## ACBD3 – Acyl-CoA binding domain containing 3 in Felis catus

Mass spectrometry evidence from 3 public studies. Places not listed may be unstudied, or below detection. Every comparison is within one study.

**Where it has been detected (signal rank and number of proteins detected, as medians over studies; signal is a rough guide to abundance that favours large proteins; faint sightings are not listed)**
- oocytes  no. 1200 of 3200 (1 study)
- connective tissue  no. 1100 of 1800 (1 study)
- renal cortex  no. 1300 of 2600 (1 study)
- renal medulla  no. 1400 of 2400 (1 study)